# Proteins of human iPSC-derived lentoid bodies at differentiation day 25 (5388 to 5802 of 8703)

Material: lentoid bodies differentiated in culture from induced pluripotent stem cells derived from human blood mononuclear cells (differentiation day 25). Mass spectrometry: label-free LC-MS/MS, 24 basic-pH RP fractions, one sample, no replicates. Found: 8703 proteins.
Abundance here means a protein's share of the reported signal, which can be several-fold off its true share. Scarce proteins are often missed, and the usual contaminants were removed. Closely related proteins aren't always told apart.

gene name	description	share (ppm)
TMEM245	Transmembrane protein 245	8.7
RYBP	RING1 and YY1-binding protein	8.7
PPP1R37	Protein phosphatase 1 regulatory subunit 37	8.7
SCARF2	Scavenger receptor class F member 2	8.7
LHFPL2	LHFPL tetraspan subfamily member 2 protein	8.7
ESS2	Splicing factor ESS-2 homolog	8.7
SNX21	Sorting nexin-21	8.7
FAM20B	Glycosaminoglycan xylosylkinase	8.7
CASP8	Caspase-8	8.7
CBR4	3-oxoacyl-[acyl-carrier-protein] reductase	8.7
FBXO30	F-box only protein 30	8.7
POLR3H	DNA-directed RNA polymerase III subunit RPC8	8.7
PANK2	Pantothenate kinase 2, mitochondrial	8.7
FAM169A	Soluble lamin-associated protein of 75 kDa	8.6
PRKCD	Protein kinase C delta type	8.6
KDM2A	Lysine-specific demethylase 2A	8.6
GNPDA2	Glucosamine-6-phosphate deaminase 2	8.6
TMEM132A	Transmembrane protein 132A	8.6
RIDA	2-iminobutanoate/2-iminopropanoate deaminase	8.6
CD9	CD9 antigen	8.6
CNOT8	CCR4-NOT transcription complex subunit 8	8.6
ITPKB	Inositol-trisphosphate 3-kinase B	8.6
DUSP12	Dual specificity protein phosphatase 12	8.6
L3MBTL3	Lethal(3)malignant brain tumor-like protein 3	8.6
PPIL2	RING-type E3 ubiquitin-protein ligase PPIL2	8.6
KAT5	Histone acetyltransferase KAT5	8.6
CDC26	Anaphase-promoting complex subunit CDC26	8.6
GON7	EKC/KEOPS complex subunit GON7	8.6
SLC30A5	Proton-coupled zinc antiporter SLC30A5	8.6
ARL5A	ADP-ribosylation factor-like protein 5A	8.6
FDX2	Ferredoxin-2, mitochondrial	8.6
IFT80	Intraflagellar transport protein 80 homolog	8.6
HAUS3	HAUS augmin-like complex subunit 3	8.6
KCTD1	BTB/POZ domain-containing protein KCTD1	8.6
TUT7	Terminal uridylyltransferase 7	8.6
PHF8	Histone lysine demethylase PHF8	8.6
HIP1R	Huntingtin-interacting protein 1-related protein	8.6
ZNF706	Zinc finger protein 706	8.6
CXADR	Coxsackievirus and adenovirus receptor	8.5
RNGTT	mRNA-capping enzyme	8.5
PANX1	Pannexin-1	8.5
SUOX	Sulfite oxidase, mitochondrial	8.5
PIGO	GPI ethanolamine phosphate transferase 3, catalytic subunit	8.5
PLEKHA1	Pleckstrin homology domain-containing family A member 1	8.5
SNX33	Sorting nexin-33	8.5
TAPT1	Transmembrane anterior posterior transformation protein 1 homolog	8.5
TUBGCP6	Gamma-tubulin complex component 6	8.5
TSEN34	tRNA-splicing endonuclease subunit Sen34	8.5
ZEB1	Zinc finger E-box-binding homeobox 1	8.5
BRD1	Bromodomain-containing protein 1	8.5
VPS26C	Vacuolar protein sorting-associated protein 26C	8.5
GXYLT1	Glucoside xylosyltransferase 1	8.5
HYI	Putative hydroxypyruvate isomerase	8.5
MLXIP	MLX-interacting protein	8.5
DNAJB12	DnaJ homolog subfamily B member 12	8.5
WASHC2C	WASH complex subunit 2C	8.5
ZNF143	Zinc finger protein 143	8.5
BORCS6	BLOC-1-related complex subunit 6	8.5
PISD	Phosphatidylserine decarboxylase proenzyme, mitochondrial	8.5
GTPBP10	GTP-binding protein 10	8.5
NDUFAF2	NADH dehydrogenase [ubiquinone] 1 alpha subcomplex assembly factor 2	8.4
MRFAP1	MORF4 family-associated protein 1	8.4
ETS1	Protein C-ets-1	8.4
DDX11/DDX11L8/DDX12P	ATP-dependent DNA helicase DDX11	8.4
TMEM126A	Transmembrane protein 126A	8.4
JMJD7/PLA2G4B	Bifunctional peptidase and (3S)-lysyl hydroxylase JMJD7	8.4
NARS2	Asparaginyl-tRNA synthetase	8.4
NDUFC2	NADH dehydrogenase [ubiquinone] 1 subunit C2	8.4
HDAC4	Histone deacetylase 4	8.4
LRRC42	Leucine-rich repeat-containing protein 42	8.4
PKP3	Plakophilin-3	8.4
NBEAL2	Neurobeachin-like protein 2	8.4
CFAP36	Cilia- and flagella-associated protein 36	8.4
YEATS4	YEATS domain-containing protein 4	8.4
BLOC1S6	Biogenesis of lysosome-related organelles complex 1 subunit 6	8.3
PBLD	Phenazine biosynthesis-like domain-containing protein	8.3
ICMT	Protein-S-isoprenylcysteine O-methyltransferase	8.3
TAF6L	TAF6-like RNA polymerase II p300/CBP-associated factor-associated factor 65 kDa subunit 6L	8.3
PHF12	PHD finger protein 12	8.3
TIMM29	Mitochondrial import inner membrane translocase subunit Tim29	8.3
SNX14	Sorting nexin-14	8.3
ST3GAL6	Type 2 lactosamine alpha-2,3-sialyltransferase	8.3
PLAUR	Urokinase plasminogen activator surface receptor	8.3
GDAP2	Ganglioside-induced differentiation-associated protein 2	8.3
ANKRD54	Ankyrin repeat domain-containing protein 54	8.3
PALS1	Protein PALS1	8.3
RAB8B	Ras-related protein Rab-8B	8.3
BAD	Bcl2-associated agonist of cell death	8.3
PTPRM	Receptor-type tyrosine-protein phosphatase mu	8.3
RALGAPA1	Ral GTPase-activating protein subunit alpha-1	8.3
MRPS2	Small ribosomal subunit protein uS2m	8.3
KLHL42	Kelch-like protein 42	8.3
DERL2	Derlin-2	8.3
GINS4	DNA replication complex GINS protein SLD5	8.3
FCHSD1	F-BAR and double SH3 domains protein 1	8.3
DHFR	Dihydrofolate reductase	8.3
GPCPD1	Glycerophosphocholine phosphodiesterase GPCPD1	8.2
EDNRB	Endothelin receptor type B	8.2
LDLR	Low-density lipoprotein receptor	8.2
RNASEH2C	Ribonuclease H2 subunit C	8.2
PDZD8	PDZ domain-containing protein 8	8.2
LPGAT1	Acyl-CoA:lysophosphatidylglycerol acyltransferase 1	8.2
GMIP	GEM-interacting protein	8.2
STK11	Serine/threonine-protein kinase STK11	8.2
DHX35	Probable ATP-dependent RNA helicase DHX35	8.2
LRCH2	Leucine-rich repeat and calponin homology domain-containing protein 2	8.2
MAGI1	Membrane-associated guanylate kinase, WW and PDZ domain-containing protein 1	8.2
GRK5	G protein-coupled receptor kinase 5	8.2
PTER	N-acetyltaurine hydrolase	8.2
PTDSS1	Phosphatidylserine synthase 1	8.2
PRPF18	Pre-mRNA-splicing factor 18	8.2
EMC6	ER membrane protein complex subunit 6	8.2
STING1	Stimulator of interferon genes protein	8.2
GAB2	GRB2-associated-binding protein 2	8.2
PDRG1	p53 and DNA damage-regulated protein 1	8.2
EZH2	Histone-lysine N-methyltransferase EZH2	8.2
HMOX1	Heme oxygenase 1	8.1
RRP15	RRP15-like protein	8.1
CHAF1A	Chromatin assembly factor 1 subunit A	8.1
ITPKC	Inositol-trisphosphate 3-kinase C	8.1
STAP2	Signal-transducing adaptor protein 2	8.1
POLR1G	DNA-directed RNA polymerase I subunit RPA34	8.1
IFT122	Intraflagellar transport protein 122 homolog	8.1
CLTCL1	Clathrin heavy chain 2	8.1
DENND2A	DENN domain-containing protein 2A	8.1
C17orf75	Protein Njmu-R1	8.1
IFT20	Intraflagellar transport protein 20 homolog	8.1
MAPRE3	Microtubule-associated protein RP/EB family member 3	8.1
IBA57	Iron-sulfur cluster assembly factor IBA57, mitochondrial	8.1
NDN	Necdin	8.1
WNT11	Protein Wnt-11	8.1
SERPINB8	Serpin B8	8
ZNF592	Zinc finger protein 592	8
ACAD8	Isobutyryl-CoA dehydrogenase, mitochondrial	8
KRIT1	Krev interaction trapped protein 1	8
RREB1	Ras-responsive element-binding protein 1	8
SH3KBP1	SH3 domain-containing kinase-binding protein 1	8
TNRC18	Trinucleotide repeat-containing gene 18 protein	8
ZSWIM8	Zinc finger SWIM domain-containing protein 8	8
UNC119	Protein unc-119 homolog A	8
CCDC102A	Coiled-coil domain-containing protein 102A	8
E4F1	Transcription factor E4F1	8
TRIM11	E3 ubiquitin-protein ligase TRIM11	8
UBE2V2	Ubiquitin-conjugating enzyme E2 variant 2	8
PAXIP1	PAX-interacting protein 1	8
NHSL1	NHS-like protein 1	8
PODXL	Podocalyxin	8
ORC2	Origin recognition complex subunit 2	8
RNASEH2B	Ribonuclease H2 subunit B	8
YJU2	Splicing factor YJU2	8
MAML1	Mastermind-like protein 1	7.9
ADAMTS1	A disintegrin and metalloproteinase with thrombospondin motifs 1	7.9
SIKE1	Suppressor of IKBKE 1	7.9
MTMR3	Phosphatidylinositol-3,5-bisphosphate 3-phosphatase MTMR3	7.9
ACAD11	Acyl-CoA dehydrogenase family member 11	7.9
RUFY2	RUN and FYVE domain-containing protein 2	7.9
RSRC1	Serine/Arginine-related protein 53	7.9
CAMK1D	Calcium/calmodulin-dependent protein kinase type 1D	7.9
POLA1	DNA polymerase alpha catalytic subunit	7.9
HIRIP3	HIRA-interacting protein 3	7.9
CRY2	Cryptochrome-2	7.9
HAUS6	HAUS augmin-like complex subunit 6	7.9
SLC2A13	Proton myo-inositol cotransporter	7.9
TYRO3	Tyrosine-protein kinase receptor TYRO3	7.9
NRBF2	Nuclear receptor-binding factor 2	7.9
DDX52	Probable ATP-dependent RNA helicase DDX52	7.9
AFTPH	Aftiphilin	7.9
HAUS4	HAUS augmin-like complex subunit 4	7.9
HDDC3	Guanosine-3',5'-bis(diphosphate) 3'-pyrophosphohydrolase MESH1	7.9
MED25	Mediator of RNA polymerase II transcription subunit 25	7.8
PATZ1	POZ-, AT hook-, and zinc finger-containing protein 1	7.8
NUDT19	Acyl-coenzyme A diphosphatase NUDT19	7.8
SARAF	Store-operated calcium entry-associated regulatory factor	7.8
GCSH	Glycine cleavage system H protein, mitochondrial	7.8
PLA2G4A	Cytosolic phospholipase A2	7.8
ERG28	Ergosterol biosynthetic protein 28 homolog	7.8
FOXP4	Forkhead box protein P4	7.8
TAF9B	Transcription initiation factor TFIID subunit 9B	7.8
ELF1	ETS-related transcription factor Elf-1	7.8
DHX34	Probable ATP-dependent RNA helicase DHX34	7.8
INHBA	Inhibin beta A chain	7.8
CCDC186	Coiled-coil domain-containing protein 186	7.8
DHX40	Probable ATP-dependent RNA helicase DHX40	7.8
HELLS	Lymphoid-specific helicase	7.8
DYRK1B	Dual specificity tyrosine-phosphorylation-regulated kinase 1B	7.8
ZHX2	Zinc fingers and homeoboxes protein 2	7.8
HMG20B	SWI/SNF-related matrix-associated actin-dependent regulator of chromatin subfamily E member 1-related	7.8
INPP5F	Phosphatidylinositide phosphatase SAC2	7.8
PTGR2	Prostaglandin reductase 2	7.8
DNAJB4	DnaJ homolog subfamily B member 4	7.8
PDK3	[Pyruvate dehydrogenase (acetyl-transferring)] kinase isozyme 3, mitochondrial	7.8
GNA12	Guanine nucleotide-binding protein subunit alpha-12	7.8
UCK1	Uridine-cytidine kinase 1	7.8
TUBGCP5	Gamma-tubulin complex component 5	7.8
IFT46	Intraflagellar transport protein 46 homolog	7.8
ZER1	Protein zer-1 homolog	7.8
LOXL4	Lysyl oxidase homolog 4	7.8
NUDT14	Uridine diphosphate glucose pyrophosphatase NUDT14	7.8
UCK2	Uridine-cytidine kinase 2	7.7
GFOD1	Glucose-fructose oxidoreductase domain-containing protein 1	7.7
HS6ST2	Heparan-sulfate 6-O-sulfotransferase 2	7.7
ZNHIT2	Zinc finger HIT domain-containing protein 2	7.7
ZNF609	Zinc finger protein 609	7.7
SESN2	Sestrin-2	7.7
TNIP1	TNFAIP3-interacting protein 1	7.7
RIPK2	Receptor-interacting serine/threonine-protein kinase 2	7.7
ZNF48	Zinc finger protein 48	7.7
ANKRD46	Ankyrin repeat domain-containing protein 46	7.7
HOXD13	Homeobox protein Hox-D13	7.7
SMPD1	Sphingomyelin phosphodiesterase	7.7
VRK2	Serine/threonine-protein kinase VRK2	7.7
LRRC8C	Volume-regulated anion channel subunit LRRC8C	7.7
NHLRC3	NHL repeat-containing protein 3	7.7
ESRP1	Epithelial splicing regulatory protein 1	7.7
B4GALT7	Beta-1,4-galactosyltransferase 7	7.7
SIDT2	SID1 transmembrane family member 2	7.7
SOX5	Transcription factor SOX-5	7.7
EMC4	ER membrane protein complex subunit 4	7.7
SS18	Protein SSXT	7.7
GDE1	Glycerophosphodiester phosphodiesterase 1	7.7
PPP1R14A	Protein phosphatase 1 regulatory subunit 14A	7.7
MEX3C	RNA-binding E3 ubiquitin-protein ligase MEX3C	7.7
HGSNAT	Heparan-alpha-glucosaminide N-acetyltransferase	7.7
MADD	MAP kinase-activating death domain protein	7.7
SS18L1	Calcium-responsive transactivator	7.6
PRKACB	cAMP-dependent protein kinase catalytic subunit beta	7.6
RERE	Arginine-glutamic acid dipeptide repeats protein	7.6
YTHDF1	YTH domain-containing family protein 1	7.6
IMP3	U3 small nucleolar ribonucleoprotein protein IMP3	7.6
COQ5	2-methoxy-6-polyprenyl-1,4-benzoquinol methylase, mitochondrial	7.6
PKD2	Polycystin-2	7.6
ZNF768	Zinc finger protein 768	7.6
SETX	Probable helicase senataxin	7.6
GLIPR1	Glioma pathogenesis-related protein 1	7.6
UBE2G2	Ubiquitin-conjugating enzyme E2 G2	7.6
RALGAPA2	Ral GTPase-activating protein subunit alpha-2	7.6
NCBP2AS2	Protein NCBP2AS2	7.6
PGS1	CDP-diacylglycerol--glycerol-3-phosphate 3-phosphatidyltransferase, mitochondrial	7.6
CFAP298	Cilia- and flagella-associated protein 298	7.6
RAB27B	Ras-related protein Rab-27B	7.6
CUL9	Cullin-9	7.6
BICRA	BRD4-interacting chromatin-remodeling complex-associated protein	7.6
CTIF	CBP80/20-dependent translation initiation factor	7.6
NAA30	N-alpha-acetyltransferase 30	7.6
MED29	Mediator of RNA polymerase II transcription subunit 29	7.6
INPP5A	Inositol polyphosphate-5-phosphatase A	7.6
RGP1	RAB6A-GEF complex partner protein 2	7.6
INCENP	Inner centromere protein	7.6
TADA3	Transcriptional adapter 3	7.5
CDKL5	Cyclin-dependent kinase-like 5	7.5
NCOA7	Nuclear receptor coactivator 7	7.5
ZNF668	Zinc finger protein 668	7.5
ATP6AP2	Renin receptor	7.5
KCTD15	BTB/POZ domain-containing protein KCTD15	7.5
YIPF2	Protein YIPF2	7.5
ZNF516	Zinc finger protein 516	7.5
MGA	MAX gene-associated protein	7.5
LRIG3	Leucine-rich repeats and immunoglobulin-like domains protein 3	7.5
RSBN1L	Lysine-specific demethylase RSBN1L	7.5
VKORC1L1	Vitamin K epoxide reductase complex subunit 1-like protein 1	7.5
MAP3K4	Mitogen-activated protein kinase kinase kinase 4	7.5
GBP1	Guanylate-binding protein 1	7.5
KLHDC4	Kelch domain-containing protein 4	7.5
HINT3	Adenosine 5'-monophosphoramidase HINT3	7.5
CEP44	Centrosomal protein of 44 kDa	7.5
ACAD10	Acyl-CoA dehydrogenase family member 10	7.4
WDR35	WD repeat-containing protein 35	7.4
FSD1	Fibronectin type III and SPRY domain-containing protein 1	7.4
BAZ2B	Bromodomain adjacent to zinc finger domain protein 2B	7.4
GPSM2	G-protein-signaling modulator 2	7.4
RMND1	Required for meiotic nuclear division protein 1 homolog	7.4
MPP1	55 kDa erythrocyte membrane protein	7.4
STK25	Serine/threonine-protein kinase 25	7.4
INTS12	Integrator complex subunit 12	7.4
IKBKE	Inhibitor of nuclear factor kappa-B kinase subunit epsilon	7.4
DHODH	Dihydroorotate dehydrogenase (quinone), mitochondrial	7.4
USP38	Ubiquitin carboxyl-terminal hydrolase 38	7.4
POGK	Pogo transposable element with KRAB domain	7.4
MRPS28	Small ribosomal subunit protein bS1m	7.4
MECR	Enoyl-[acyl-carrier-protein] reductase, mitochondrial	7.4
SH3BP5L	SH3 domain-binding protein 5-like	7.4
CLCN6	H(+)/Cl(-) exchange transporter 6	7.4
TNFAIP3	Tumor necrosis factor alpha-induced protein 3	7.4
AGPAT1	1-acyl-sn-glycerol-3-phosphate acyltransferase alpha	7.4
CCDC88B	Coiled-coil domain-containing protein 88B	7.4
RPUSD2	Pseudouridylate synthase RPUSD2	7.4
MTO1	5-taurinomethyluridine-[tRNA] synthase subunit MTO1, mitochondrial	7.4
RNF167	E3 ubiquitin-protein ligase RNF167	7.4
MRPS21	Small ribosomal subunit protein bS21m	7.4
APBB1	Amyloid beta precursor protein binding family B member 1	7.4
WWC3	Protein WWC3	7.4
PDZRN3	E3 ubiquitin-protein ligase PDZRN3	7.4
SIPA1L1	Signal-induced proliferation-associated 1-like protein 1	7.3
RFK	Riboflavin kinase	7.3
TMED5	Transmembrane emp24 domain-containing protein 5	7.3
SEPHS2	Selenide, water dikinase 2	7.3
TMED8	Protein TMED8	7.3
COMMD6	COMM domain-containing protein 6	7.3
CASP1	Caspase-1	7.3
JMJD6	Bifunctional arginine demethylase and lysyl-hydroxylase JMJD6	7.3
TEX264	Testis-expressed protein 264	7.3
RAC2	Ras-related C3 botulinum toxin substrate 2	7.3
MAP3K3	Mitogen-activated protein kinase kinase kinase 3	7.3
PRDM10	PR domain zinc finger protein 10	7.3
ESAM	Endothelial cell-selective adhesion molecule	7.3
HYCC1	Hyccin	7.3
EYA3	Protein phosphatase EYA3	7.3
MCOLN1	Mucolipin-1	7.3
GPNMB	Transmembrane glycoprotein NMB	7.3
ZNF292	Zinc finger protein 292	7.3
TAP1	Antigen peptide transporter 1	7.3
TRIL	TLR4 interactor with leucine rich repeats	7.3
SLC38A9	Neutral amino acid transporter 9	7.3
ANGEL2	Protein angel homolog 2	7.3
SFT2D3	Vesicle transport protein SFT2C	7.3
MED4	Mediator of RNA polymerase II transcription subunit 4	7.3
TBC1D7	TBC1 domain family member 7	7.2
MRTFA	Myocardin-related transcription factor A	7.2
DENND1A	DENN domain-containing protein 1A	7.2
KHDC4	KH homology domain-containing protein 4	7.2
RSPRY1	RING finger and SPRY domain-containing protein 1	7.2
FOXO3	Forkhead box protein O3	7.2
NCBP2	Nuclear cap-binding protein subunit 2	7.2
NFATC2	Nuclear factor of activated T-cells, cytoplasmic 2	7.2
NKIRAS2	NF-kappa-B inhibitor-interacting Ras-like protein 2	7.2
REEP4	Receptor expression-enhancing protein 4	7.2
LRRC20	Leucine-rich repeat-containing protein 20	7.2
MSL1	Male-specific lethal 1 homolog	7.2
CDC42EP2	Cdc42 effector protein 2	7.2
CIT	Citron Rho-interacting kinase	7.2
VARS2	Valine--tRNA ligase, mitochondrial	7.2
CLSTN1	Calsyntenin-1	7.2
MAB21L2/MAB21L1	Protein mab-21-like 2	7.2
CHMP1A	Charged multivesicular body protein 1a	7.1
PLEKHA8	Pleckstrin homology domain-containing family A member 8	7.1
LIFR	Leukemia inhibitory factor receptor	7.1
ZDHHC8	Palmitoyltransferase ZDHHC8	7.1
PRKD3	Serine/threonine-protein kinase D3	7.1
L1TD1	LINE-1 type transposase domain-containing protein 1	7.1
COL7A1	Collagen alpha-1(VII) chain	7.1
TBPL1	TATA box-binding protein-like 1	7.1
ADAM23	Disintegrin and metalloproteinase domain-containing protein 23	7.1
CHMP2B	Charged multivesicular body protein 2b	7.1
SCARF1	Scavenger receptor class F member 1	7.1
CLK3	Dual specificity protein kinase CLK3	7.1
TTC8	Tetratricopeptide repeat protein 8	7.1
S1PR3	Sphingosine 1-phosphate receptor 3	7.1
PSEN1	Presenilin-1	7.1
HYAL2	Hyaluronidase-2	7.1
SETMAR	Histone-lysine N-methyltransferase SETMAR	7.1
GPATCH8	G patch domain-containing protein 8	7.1
RAB11FIP2	Rab11 family-interacting protein 2	7.1
HACD2	Very-long-chain (3R)-3-hydroxyacyl-CoA dehydratase 2	7.1
NOSTRIN	Nostrin	7
OSBPL2	Oxysterol-binding protein-related protein 2	7
ACTR8	Actin-related protein 8	7
GINS3	DNA replication complex GINS protein PSF3	7
DLC1	Rho GTPase-activating protein 7	7
ENO3	Beta-enolase	7
HECA	Headcase protein homolog	7
TAPBP	Tapasin	7
PPARD	Peroxisome proliferator-activated receptor delta	7
BUD13	BUD13 homolog	7
FAM98C	Protein FAM98C	7
UBN1	Ubinuclein-1	7
GIPC3	PDZ domain-containing protein GIPC3	7
COPS9	COP9 signalosome complex subunit 9	7
RAB3IL1	Guanine nucleotide exchange factor for Rab-3A	7
CHCHD6	MICOS complex subunit MIC25	7
TDRD3	Tudor domain-containing protein 3	7
USF1	Upstream stimulatory factor 1	7
QSOX1	Sulfhydryl oxidase 1	7
FYN	Tyrosine-protein kinase Fyn	7
ATP7B	Copper-transporting ATPase 2	7
SPATS2	Spermatogenesis-associated serine-rich protein 2	7
EPHA3	Ephrin type-A receptor 3	7
HDAC8	Histone deacetylase 8	6.9
ELP6	Elongator complex protein 6	6.9
ARK2N	Protein ARK2N	6.9
TMEM70	Transmembrane protein 70, mitochondrial	6.9
NUDT1	Oxidized purine nucleoside triphosphate hydrolase	6.9
SENP6	Sentrin-specific protease 6	6.9
DGKQ	Diacylglycerol kinase theta	6.9
SNCA	Alpha-synuclein	6.9
VANGL2	Vang-like protein 2	6.9
AUP1	Lipid droplet-regulating VLDL assembly factor AUP1	6.9
MGME1	Mitochondrial genome maintenance exonuclease 1	6.9
S100P	Protein S100-P	6.9
OSBPL5	Oxysterol-binding protein-related protein 5	6.9
CCDC137	Coiled-coil domain-containing protein 137	6.9
ACADS	Short-chain specific acyl-CoA dehydrogenase, mitochondrial	6.9
SNCAIP	Synphilin-1	6.9
DCBLD2	Discoidin, CUB and LCCL domain-containing protein 2	6.9
AKAP10	A-kinase anchor protein 10, mitochondrial	6.8
DCAF10	DDB1- and CUL4-associated factor 10	6.8
WDR54	WD repeat-containing protein 54	6.8
TLE1	Transducin-like enhancer protein 1	6.8
NPNT	Nephronectin	6.8
TCF3	Transcription factor E2-alpha	6.8
KIF14	Kinesin-like protein KIF14	6.8
NDOR1	NADPH-dependent diflavin oxidoreductase 1	6.8
RAPGEF6	Rap guanine nucleotide exchange factor 6	6.8
PMS1	PMS1 protein homolog 1	6.8
TMEM209	Transmembrane protein 209	6.8
WDR41	WD repeat-containing protein 41	6.8
CD151	CD151 antigen	6.8
TMEM65	Transmembrane protein 65	6.8
CARD8	Caspase recruitment domain-containing protein 8	6.8
PLEKHO1	Pleckstrin homology domain-containing family O member 1	6.8
TMOD2	Tropomodulin-2	6.8
TRMT11	tRNA (guanine(10)-N(2))-methyltransferase TRMT11	6.8
TTL	Tubulin--tyrosine ligase	6.8
DIAPH3	Protein diaphanous homolog 3	6.8
ALPL	Alkaline phosphatase, tissue-nonspecific isozyme	6.8
TBC1D24	TBC1 domain family member 24	6.8